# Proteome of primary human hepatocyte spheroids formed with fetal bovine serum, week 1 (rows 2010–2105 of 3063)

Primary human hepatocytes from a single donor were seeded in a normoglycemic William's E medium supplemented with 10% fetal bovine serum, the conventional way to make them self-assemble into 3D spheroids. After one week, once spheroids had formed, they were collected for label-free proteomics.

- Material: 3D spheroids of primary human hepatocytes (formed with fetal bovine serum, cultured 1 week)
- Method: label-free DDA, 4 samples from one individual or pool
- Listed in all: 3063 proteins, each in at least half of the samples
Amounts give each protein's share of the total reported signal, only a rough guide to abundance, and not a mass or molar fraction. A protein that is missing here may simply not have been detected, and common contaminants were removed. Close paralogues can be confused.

| rank | gene name | abundance (ppm) | found in |
| --- | --- | --- | --- |
| 2010 | RBM14 | 42 | 4/4 |
| 2011 | SURF1 | 42 | 4/4 |
| 2012 | ACOT8 | 42 | 4/4 |
| 2013 | EEFSEC | 42 | 4/4 |
| 2014 | BRCC3 | 41 | 4/4 |
| 2015 | REXO2 | 41 | 4/4 |
| 2016 | VMP1 | 41 | 4/4 |
| 2017 | ERGIC3 | 41 | 3/4 |
| 2018 | SIAE | 41 | 4/4 |
| 2019 | CHMP4A | 41 | 4/4 |
| 2020 | ANKFY1 | 41 | 4/4 |
| 2021 | RPS6KA3 | 41 | 4/4 |
| 2022 | PSMD9 | 41 | 4/4 |
| 2023 | PRMT1 | 41 | 4/4 |
| 2024 | PCNA | 41 | 4/4 |
| 2025 | TOR1B | 41 | 4/4 |
| 2026 | SNX1 | 41 | 4/4 |
| 2027 | EFHD2 | 41 | 4/4 |
| 2028 | DHRS2 | 41 | 4/4 |
| 2029 | LDLR | 41 | 4/4 |
| 2030 | MRPL38 | 41 | 4/4 |
| 2031 | PPL | 41 | 4/4 |
| 2032 | GK/GK3 | 41 | 4/4 |
| 2033 | MRPL39 | 41 | 4/4 |
| 2034 | GLG1 | 41 | 4/4 |
| 2035 | ARF5 | 41 | 3/4 |
| 2036 | ZC3H15 | 41 | 3/4 |
| 2037 | NLRX1 | 41 | 4/4 |
| 2038 | RBBP9 | 41 | 4/4 |
| 2039 | DTX3L | 40 | 4/4 |
| 2040 | STX7 | 40 | 4/4 |
| 2041 | SORBS1 | 40 | 4/4 |
| 2042 | SACM1L | 40 | 4/4 |
| 2043 | EMD | 40 | 4/4 |
| 2044 | CLINT1 | 40 | 4/4 |
| 2045 | SLC16A2 | 40 | 4/4 |
| 2046 | NPLOC4 | 40 | 4/4 |
| 2047 | DMAC2L | 40 | 4/4 |
| 2048 | LSR | 40 | 4/4 |
| 2049 | SRRM2 | 40 | 4/4 |
| 2050 | BRAF | 40 | 2/4 |
| 2051 | NDUFS5 | 40 | 3/4 |
| 2052 | MYO6 | 40 | 4/4 |
| 2053 | CPNE1 | 40 | 4/4 |
| 2054 | NDUFA12 | 40 | 4/4 |
| 2055 | ITIH4 | 40 | 4/4 |
| 2056 | DRG2 | 40 | 4/4 |
| 2057 | MSRB2 | 40 | 4/4 |
| 2058 | PRPF40A | 40 | 4/4 |
| 2059 | AUH | 40 | 4/4 |
| 2060 | HDGFL2/HDGFL3 | 40 | 4/4 |
| 2061 | GCHFR | 40 | 4/4 |
| 2062 | ZNF207 | 40 | 4/4 |
| 2063 | USP9X | 40 | 4/4 |
| 2064 | D2HGDH | 40 | 3/4 |
| 2065 | HIP1R | 40 | 4/4 |
| 2066 | ANGPTL3 | 39 | 4/4 |
| 2067 | SPPL2A | 39 | 3/4 |
| 2068 | SFXN5 | 39 | 4/4 |
| 2069 | AGPAT3 | 39 | 4/4 |
| 2070 | SAE1 | 39 | 4/4 |
| 2071 | SNX9 | 39 | 4/4 |
| 2072 | PNPLA6 | 39 | 3/4 |
| 2073 | EIF2B2 | 39 | 4/4 |
| 2074 | RAP1GDS1 | 39 | 4/4 |
| 2075 | LBR | 39 | 4/4 |
| 2076 | PLBD2 | 39 | 3/4 |
| 2077 | LANCL1 | 39 | 4/4 |
| 2078 | SMU1 | 39 | 4/4 |
| 2079 | MAVS | 39 | 4/4 |
| 2080 | ATP13A1 | 39 | 4/4 |
| 2081 | ACMSD | 39 | 4/4 |
| 2082 | GFM2 | 39 | 4/4 |
| 2083 | CA5A | 39 | 3/4 |
| 2084 | LMNB2 | 39 | 4/4 |
| 2085 | PPOX | 39 | 4/4 |
| 2086 | MRPL45 | 39 | 4/4 |
| 2087 | PPP1R12A | 39 | 4/4 |
| 2088 | COPS3 | 39 | 3/4 |
| 2089 | BORCS6 | 39 | 4/4 |
| 2090 | BAG3 | 39 | 4/4 |
| 2091 | ANXA13 | 39 | 4/4 |
| 2092 | NUP155 | 39 | 4/4 |
| 2093 | CLCC1 | 39 | 4/4 |
| 2094 | SEC24B | 38 | 4/4 |
| 2095 | BZW2 | 38 | 4/4 |
| 2096 | DARS2 | 38 | 4/4 |
| 2097 | PTCD3 | 38 | 4/4 |
| 2098 | ICAM1 | 38 | 4/4 |
| 2099 | MRPL44 | 38 | 4/4 |
| 2100 | BAG2 | 38 | 4/4 |
| 2101 | MYBBP1A | 38 | 4/4 |
| 2102 | MRPS14 | 38 | 4/4 |
| 2103 | TIMM8B | 38 | 4/4 |
| 2104 | OVCA2 | 38 | 4/4 |
| 2105 | HCCS | 38 | 4/4 |